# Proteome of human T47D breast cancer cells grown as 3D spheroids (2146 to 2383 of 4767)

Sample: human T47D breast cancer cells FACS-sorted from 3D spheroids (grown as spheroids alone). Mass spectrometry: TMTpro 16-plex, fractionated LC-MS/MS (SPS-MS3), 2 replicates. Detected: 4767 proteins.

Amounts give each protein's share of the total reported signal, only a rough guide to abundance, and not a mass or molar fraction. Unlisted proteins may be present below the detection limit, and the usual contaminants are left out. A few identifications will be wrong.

Unconventional myosin-Ie (MYO1E) [Q12965] [72 ppm]
Dehydrogenase/reductase SDR family member 6 (BDH2) [Q9BUT1] [72 ppm]
Ankycorbin (RAI14) [Q9P0K7] [72 ppm]
Ubiquitin-like-conjugating enzyme ATG3 (ATG3) [Q9NT62] [72 ppm]
Cilia- and flagella-associated protein 298 (CFAP298) [P57076] [72 ppm]
Epsin-3 (EPN3) [Q9H201] [72 ppm]
N-acylneuraminate cytidylyltransferase (CMAS) [Q8NFW8] [72 ppm]
Phosphatidylinositol 3-kinase regulatory subunit alpha (PIK3R1) [P27986] [72 ppm]
Forkhead box protein K1 (FOXK1) [P85037] [72 ppm]
Unconventional myosin-Id (MYO1D) [O94832] [72 ppm]
THO complex subunit 2 (THOC2) [Q8NI27] [71 ppm]
Creatine kinase B-type (CKB) [P12277] [71 ppm]
Small ribosomal subunit protein mS39 (PTCD3) [Q96EY7] [71 ppm]
ATP-dependent RNA helicase DDX54 (DDX54) [Q8TDD1] [71 ppm]
Alpha-N-acetylgalactosaminidase (NAGA) [P17050] [71 ppm]
Scinderin (SCIN) [Q9Y6U3] [71 ppm]
Translation initiation factor eIF2B subunit beta (EIF2B2) [P49770] [71 ppm]
Sorting nexin-8 (SNX8) [Q9Y5X2] [71 ppm]
Damage-control phosphatase ARMT1 (ARMT1) [Q9H993] [71 ppm]
ADP/ATP translocase 2 (SLC25A5) [P05141] [71 ppm]
Ran-binding protein 9 (RANBP9) [Q96S59] [71 ppm]
60S ribosomal export protein NMD3 (NMD3) [Q96D46] [71 ppm]
Protein ERGIC-53 (LMAN1) [P49257] [71 ppm]
Thioredoxin domain-containing protein 17 (TXNDC17) [Q9BRA2] [71 ppm]
E3 ubiquitin-protein ligase TRIM33 (TRIM33) [Q9UPN9] [71 ppm]
WD repeat-containing protein 36 (WDR36) [Q8NI36] [71 ppm]
N(6)-adenosine-methyltransferase non-catalytic subunit METTL14 (METTL14) [Q9HCE5] [70 ppm]
Protein kinase C iota type (PRKCI) [P41743] [70 ppm]
Alpha-ketoglutarate dehydrogenase component 4 (KGD4) [P82909] [70 ppm]
Serine/threonine-protein kinase A-Raf (ARAF) [P10398] [70 ppm]
Cystatin-B (CSTB) [P04080] [70 ppm]
Ribonucleases P/MRP protein subunit POP1 (POP1) [Q99575] [70 ppm]
Cytotoxic granule associated RNA binding protein TIA1 (TIA1) [P31483] [70 ppm]
CLIP-associating protein 2 (CLASP2) [O75122] [70 ppm]
Dynactin subunit 3 (DCTN3) [O75935] [70 ppm]
MAP kinase-activated protein kinase 2 (MAPKAPK2) [P49137] [70 ppm]
Pre-rRNA-processing protein TSR1 homolog (TSR1) [Q2NL82] [70 ppm]
Aladin (AAAS) [Q9NRG9] [69 ppm]
Mitochondrial genome maintenance exonuclease 1 (MGME1) [Q9BQP7] [69 ppm]
Inositol monophosphatase 1 (IMPA1) [P29218] [69 ppm]
Adenylosuccinate lyase (ADSL) [P30566] [69 ppm]
Cullin-1 (CUL1) [Q13616] [69 ppm]
Elongator complex protein 6 (ELP6) [Q0PNE2] [69 ppm]
Protein AAR2 homolog (AAR2) [Q9Y312] [69 ppm]
Ras-related protein Rab-13 (RAB13) [P51153] [69 ppm]
E3 ubiquitin-protein ligase Itchy homolog (ITCH) [Q96J02] [69 ppm]
tRNA (guanine-N(7)-)-methyltransferase (METTL1) [Q9UBP6] [69 ppm]
Gamma-adducin (ADD3) [Q9UEY8] [69 ppm]
Armadillo repeat-containing protein 1 (ARMC1) [Q9NVT9] [69 ppm]
Probable ATP-dependent RNA helicase DDX20 (DDX20) [Q9UHI6] [69 ppm]
Ribosomal RNA small subunit methyltransferase NEP1 (EMG1) [Q92979] [68 ppm]
Chromosome-associated kinesin KIF4A (KIF4A) [O95239] [68 ppm]
Galectin-3-binding protein (LGALS3BP) [Q08380] [68 ppm]
Glutaryl-CoA dehydrogenase, mitochondrial (GCDH) [Q92947] [68 ppm]
Baculoviral IAP repeat-containing protein 2 (BIRC2) [Q13490] [68 ppm]
Transcription elongation factor A protein-like 6 (TCEAL6) [Q6IPX3] [68 ppm]
Proline-rich protein PRCC (PRCC) [Q92733] [68 ppm]
Kinesin-like protein KIF2C (KIF2C) [Q99661] [68 ppm]
Platelet-activating factor acetylhydrolase IB subunit alpha1 (PAFAH1B3) [Q15102] [68 ppm]
WD repeat-containing protein 3 (WDR3) [Q9UNX4] [68 ppm]
Non-selective voltage-gated ion channel VDAC3 (VDAC3) [Q9Y277] [68 ppm]
Rap1 GTPase-GDP dissociation stimulator 1 (RAP1GDS1) [P52306] [68 ppm]
Nuclear receptor-binding protein (NRBP1) [Q9UHY1] [68 ppm]
ADP-ribosylation factor-binding protein GGA3 (GGA3) [Q9NZ52] [68 ppm]
Beta-2-syntrophin (SNTB2) [Q13425] [67 ppm]
Epoxide hydrolase 1 (EPHX1) [P07099] [67 ppm]
DDB1- and CUL4-associated factor 8 (DCAF8) [Q5TAQ9] [67 ppm]
Active breakpoint cluster region-related protein (ABR) [Q12979] [67 ppm]
RNA polymerase-associated protein LEO1 (LEO1) [Q8WVC0] [67 ppm]
Ras-related protein Rab-5A (RAB5A) [P20339] [67 ppm]
Thioredoxin domain-containing protein 12 (TXNDC12) [O95881] [67 ppm]
Negative elongation factor A (NELFA) [Q9H3P2] [67 ppm]
5-formyltetrahydrofolate cyclo-ligase (MTHFS) [P49914] [67 ppm]
Prothymosin alpha (PTMA) [P06454] [67 ppm]
Exocyst complex component 1 (EXOC1) [Q9NV70] [67 ppm]
N(6)-adenosine-methyltransferase catalytic subunit METTL3 (METTL3) [Q86U44] [67 ppm]
WD repeat-containing protein 44 (WDR44) [Q5JSH3] [67 ppm]
Gephyrin (GPHN) [Q9NQX3] [67 ppm]
GPALPP motifs-containing protein 1 (GPALPP1) [Q8IXQ4] [67 ppm]
Protein Njmu-R1 (C17orf75) [Q9HAS0] [67 ppm]
Myosin light chain kinase, smooth muscle (MYLK) [Q15746] [67 ppm]
Heterogeneous nuclear ribonucleoprotein L-like (HNRNPLL) [Q8WVV9] [67 ppm]
Ufm1-specific protease 2 (UFSP2) [Q9NUQ7] [66 ppm]
Vesicle-associated membrane protein-associated protein A (VAPA) [Q9P0L0] [66 ppm]
Protein phosphatase 1F (PPM1F) [P49593] [66 ppm]
Integrin-linked kinase-associated serine/threonine phosphatase 2C (ILKAP) [Q9H0C8] [66 ppm]
Protein kinase C and casein kinase substrate in neurons protein 1 (PACSIN1) [Q9BY11] [66 ppm]
Haloacid dehalogenase-like hydrolase domain-containing protein 3 (HDHD3) [Q9BSH5] [66 ppm]
Protein kinase C delta type (PRKCD) [Q05655] [66 ppm]
Aldo-keto reductase family 1 member C2 (AKR1C2) [P52895] [66 ppm]
Ras-related protein Rab-35 (RAB35) [Q15286] [66 ppm]
Interleukin-18 (IL18) [Q14116] [66 ppm]
Dual specificity tyrosine-phosphorylation-regulated kinase 1A (DYRK1A) [Q13627] [66 ppm]
Clusterin (CLU) [P10909] [66 ppm]
PDZ and LIM domain protein 7 (PDLIM7) [Q9NR12] [66 ppm]
GMP reductase 2 (GMPR2) [Q9P2T1] [66 ppm]
Guanylate-binding protein 1 (GBP1) [P32455] [66 ppm]
Arf-GAP domain and FG repeat-containing protein 1 (AGFG1) [P52594] [66 ppm]
Lysine-specific demethylase 2A (KDM2A) [Q9Y2K7] [66 ppm]
Clathrin light chain A (CLTA) [P09496] [66 ppm]
NGFI-A-binding protein 2 (NAB2) [Q15742] [66 ppm]
Prolyl endopeptidase-like (PREPL) [Q4J6C6] [66 ppm]
Ubiquitin carboxyl-terminal hydrolase 19 (USP19) [O94966] [66 ppm]
Sister chromatid cohesion protein PDS5 homolog A (PDS5A) [Q29RF7] [66 ppm]
Myosin regulatory light polypeptide 9 (MYL9) [P24844] [66 ppm]
ATP-dependent RNA helicase DDX39A (DDX39A) [O00148] [66 ppm]
WASH complex subunit 5 (WASHC5) [Q12768] [66 ppm]
Rho guanine nucleotide exchange factor 7 (ARHGEF7) [Q14155] [65 ppm]
Cyclin-T1 (CCNT1) [O60563] [65 ppm]
Ubiquitin-like modifier-activating enzyme ATG7 (ATG7) [O95352] [65 ppm]
Gigaxonin (GAN) [Q9H2C0] [65 ppm]
Ester hydrolase C11orf54 (C11orf54) [Q9H0W9] [65 ppm]
Dual specificity mitogen-activated protein kinase kinase 4 (MAP2K4) [P45985] [65 ppm]
Persulfide dioxygenase ETHE1, mitochondrial (ETHE1) [O95571] [65 ppm]
Serine/threonine-protein phosphatase 6 regulatory ankyrin repeat subunit A (ANKRD28) [O15084] [65 ppm]
Hexokinase-2 (HK2) [P52789] [65 ppm]
Neurabin-2 (PPP1R9B) [Q96SB3] [65 ppm]
Transmembrane 9 superfamily member 2 (TM9SF2) [Q99805] [65 ppm]
DNA-directed RNA polymerases I, II, and III subunit RPABC5 (POLR2L) [P62875] [65 ppm]
Pleiotropic regulator 1 (PLRG1) [O43660] [65 ppm]
Cellular tumor antigen p53 (TP53) [P04637] [65 ppm]
Caspase-6 (CASP6) [P55212] [65 ppm]
Tripartite motif-containing protein 3 (TRIM3) [O75382] [65 ppm]
Gamma-interferon-inducible protein 16 (IFI16) [Q16666] [65 ppm]
Uncharacterized protein C11orf98 (C11orf98) [E9PRG8] [65 ppm]
Phosphoribosyl pyrophosphate synthase-associated protein 2 (PRPSAP2) [O60256] [65 ppm]
U6 snRNA-associated Sm-like protein LSm2 (LSM2) [Q9Y333] [64 ppm]
Cullin-4A (CUL4A) [Q13619] [64 ppm]
EGF-containing fibulin-like extracellular matrix protein 1 (EFEMP1) [Q12805] [64 ppm]
DBIRD complex subunit ZNF326 (ZNF326) [Q5BKZ1] [64 ppm]
tRNA N6-adenosine threonylcarbamoyltransferase (OSGEP) [Q9NPF4] [64 ppm]
PALM2-AKAP2 fusion protein (PALM2AKAP2) [Q9Y2D5] [64 ppm]
MKI67 FHA domain-interacting nucleolar phosphoprotein (NIFK) [Q9BYG3] [64 ppm]
E3 ubiquitin-protein ligase RAD18 (RAD18) [Q9NS91] [64 ppm]
SH3 domain-binding glutamic acid-rich-like protein 3 (SH3BGRL3) [Q9H299] [64 ppm]
Soluble calcium-activated nucleotidase 1 (CANT1) [Q8WVQ1] [64 ppm]
cAMP-dependent protein kinase catalytic subunit beta (PRKACB) [P22694] [64 ppm]
Melanoma-associated antigen D1 (MAGED1) [Q9Y5V3] [64 ppm]
Rho GTPase-activating protein 17 (ARHGAP17) [Q68EM7] [63 ppm]
Lysosomal acid phosphatase (ACP2) [P11117] [63 ppm]
Pre-mRNA-splicing factor SYF2 (SYF2) [O95926] [63 ppm]
Cytochrome b-c1 complex subunit 7 (UQCRB) [P14927] [63 ppm]
Amyloid beta precursor like protein 2 (APLP2) [Q06481] [63 ppm]
E3 ubiquitin-protein ligase UHRF1 (UHRF1) [Q96T88] [63 ppm]
Ragulator complex protein LAMTOR1 (LAMTOR1) [Q6IAA8] [63 ppm]
Glycosyltransferase 8 domain-containing protein 1 (GLT8D1) [Q68CQ7] [63 ppm]
Negative elongation factor C/D (NELFCD) [Q8IXH7] [63 ppm]
RNA N(6)-adenosine-methyltransferase METTL16 (METTL16) [Q86W50] [63 ppm]
CREB-binding protein (CREBBP) [Q92793] [63 ppm]
NADH dehydrogenase [ubiquinone] 1 alpha subcomplex subunit 7 (NDUFA7) [O95182] [63 ppm]
DnaJ homolog subfamily C member 2 (DNAJC2) [Q99543] [63 ppm]
LanC-like protein 2 (LANCL2) [Q9NS86] [63 ppm]
Autophagy-related protein 2 homolog B (ATG2B) [Q96BY7] [63 ppm]
Nestin (NES) [P48681] [63 ppm]
ATPase WRNIP1 (WRNIP1) [Q96S55] [63 ppm]
Spermatogenesis-defective protein 39 homolog (VIPAS39) [Q9H9C1] [63 ppm]
Fructose-1,6-bisphosphatase isozyme 2 (FBP2) [O00757] [63 ppm]
DNA primase small subunit (PRIM1) [P49642] [62 ppm]
TATA-binding protein-associated factor 172 (BTAF1) [O14981] [62 ppm]
Centromere/kinetochore protein zw10 homolog (ZW10) [O43264] [62 ppm]
Core-binding factor subunit beta (CBFB) [Q13951] [62 ppm]
E3 ubiquitin-protein ligase ZNF598 (ZNF598) [Q86UK7] [62 ppm]
HLA class I histocompatibility antigen, A alpha chain (HLA-A) [P04439] [62 ppm]
Small ribosomal subunit protein mS40 (MRPS18B) [Q9Y676] [62 ppm]
Dihydrofolate reductase (DHFR) [P00374] [62 ppm]
Syntaxin-5 (STX5) [Q13190] [62 ppm]
BAG family molecular chaperone regulator 5 (BAG5) [Q9UL15] [62 ppm]
Glycerol-3-phosphate phosphatase (PGP) [A6NDG6] [62 ppm]
RalBP1-associated Eps domain-containing protein 2 (REPS2) [Q8NFH8] [62 ppm]
Putative phospholipase B-like 2 (PLBD2) [Q8NHP8] [62 ppm]
2-aminoethanethiol dioxygenase (ADO) [Q96SZ5] [62 ppm]
RNA polymerase II subunit A C-terminal domain phosphatase SSU72 (SSU72) [Q9NP77] [62 ppm]
AP-3 complex subunit sigma-1 (AP3S1) [Q92572] [62 ppm]
SR-related and CTD-associated factor 8 (SCAF8) [Q9UPN6] [62 ppm]
Gasdermin-D (GSDMD) [P57764] [62 ppm]
Myosin-6 (MYH6) [P13533] [62 ppm]
AP-1 complex subunit sigma-1A (AP1S1) [P61966] [62 ppm]
Tuftelin-interacting protein 11 (TFIP11) [Q9UBB9] [61 ppm]
Striatin-3 (STRN3) [Q13033] [61 ppm]
Tripartite motif-containing protein 26 (TRIM26) [Q12899] [61 ppm]
Peptidyl-prolyl cis-trans isomerase C (PPIC) [P45877] [61 ppm]
Protein O-glucosyltransferase 3 (POGLUT3) [Q7Z4H8] [61 ppm]
Protein TASOR (TASOR) [Q9UK61] [61 ppm]
Guanylate kinase (GUK1) [Q16774] [61 ppm]
Cell division cycle protein 27 homolog (CDC27) [P30260] [61 ppm]
Complex I assembly factor ACAD9, mitochondrial (ACAD9) [Q9H845] [61 ppm]
Protein Spindly (SPDL1) [Q96EA4] [61 ppm]
Transcriptional regulator ATRX (ATRX) [P46100] [61 ppm]
Ribosomal protein S6 kinase alpha-5 (RPS6KA5) [O75582] [61 ppm]
Heterochromatin protein 1-binding protein 3 (HP1BP3) [Q5SSJ5] [61 ppm]
Phosphatase and actin regulator 4 (PHACTR4) [Q8IZ21] [61 ppm]
Protein FAM3C (FAM3C) [Q92520] [61 ppm]
Propionyl-CoA carboxylase beta chain, mitochondrial (PCCB) [P05166] [61 ppm]
Putative ribosomal protein eL39-like 5 (RPL39P5) [Q59GN2] [61 ppm]
Cyclin-dependent kinase 16 (CDK16) [Q00536] [61 ppm]
Splicing factor YJU2 (YJU2) [Q9BW85] [61 ppm]
Threonine--tRNA ligase, mitochondrial (TARS2) [Q9BW92] [61 ppm]
Tyrosine-protein kinase BAZ1B (BAZ1B) [Q9UIG0] [61 ppm]
HCLS1-binding protein 3 (HS1BP3) [Q53T59] [61 ppm]
Succinate dehydrogenase [ubiquinone] iron-sulfur subunit, mitochondrial (SDHB) [P21912] [61 ppm]
5'-AMP-activated protein kinase subunit gamma-1 (PRKAG1) [P54619] [61 ppm]
Collagen alpha-2(I) chain (COL1A2) [P08123] [61 ppm]
Signal recognition particle subunit SRP72 (SRP72) [O76094] [61 ppm]
MICOS complex subunit MIC13 (MICOS13) [Q5XKP0] [61 ppm]
Cyclin-dependent kinases regulatory subunit 1 (CKS1B) [P61024] [60 ppm]
Band 4.1-like protein 1 (EPB41L1) [Q9H4G0] [60 ppm]
Small ubiquitin-related modifier 1 (SUMO1) [P63165] [60 ppm]
Breast cancer anti-estrogen resistance protein 3 (BCAR3) [O75815] [60 ppm]
Nuclear receptor corepressor 1 (NCOR1) [O75376] [60 ppm]
Nuclear pore complex protein Nup85 (NUP85) [Q9BW27] [60 ppm]
Heat shock 70 kDa protein 1-like (HSPA1L) [P34931] [60 ppm]
Ras-related protein Rab-21 (RAB21) [Q9UL25] [60 ppm]
Death domain-associated protein 6 (DAXX) [Q9UER7] [60 ppm]
Angio-associated migratory cell protein (AAMP) [Q13685] [60 ppm]
SLIT-ROBO Rho GTPase-activating protein 2 (SRGAP2) [O75044] [60 ppm]
Ubiquitin carboxyl-terminal hydrolase 13 (USP13) [Q92995] [60 ppm]
Leucine zipper protein 1 (LUZP1) [Q86V48] [60 ppm]
Integrin alpha-5 (ITGA5) [P08648] [60 ppm]
H/ACA ribonucleoprotein complex subunit 1 (GAR1) [Q9NY12] [60 ppm]
NADH dehydrogenase [ubiquinone] flavoprotein 3, mitochondrial (NDUFV3) [P56181] [60 ppm]
Protein regulator of cytokinesis 1 (PRC1) [O43663] [60 ppm]
Disabled homolog 2 (DAB2) [P98082] [60 ppm]
Procathepsin L (CTSL) [P07711] [60 ppm]
Sister chromatid cohesion protein PDS5 homolog B (PDS5B) [Q9NTI5] [60 ppm]
Arsenite methyltransferase (AS3MT) [Q9HBK9] [60 ppm]
Ras suppressor protein 1 (RSU1) [Q15404] [60 ppm]
SURP and G-patch domain-containing protein 2 (SUGP2) [Q8IX01] [60 ppm]
CCR4-NOT transcription complex subunit 9 (CNOT9) [Q92600] [60 ppm]
Serine/threonine-protein phosphatase 4 regulatory subunit 3B (PPP4R3B) [Q5MIZ7] [60 ppm]
Ribosome biogenesis protein BMS1 homolog (BMS1) [Q14692] [60 ppm]
Tax1-binding protein 3 (TAX1BP3) [O14907] [60 ppm]
Anaphase-promoting complex subunit 7 (ANAPC7) [Q9UJX3] [59 ppm]
Protein HTATIP2 (HTATIP2) [Q9BUP3] [59 ppm]
Rho guanine nucleotide exchange factor 12 (ARHGEF12) [Q9NZN5] [59 ppm]
UBX domain-containing protein 6 (UBXN6) [Q9BZV1] [59 ppm]
Mini-chromosome maintenance complex-binding protein (MCMBP) [Q9BTE3] [59 ppm]
Pyrroline-5-carboxylate reductase 2 (PYCR2) [Q96C36] [59 ppm]
Enhancer of rudimentary homolog (ERH) [P84090] [59 ppm]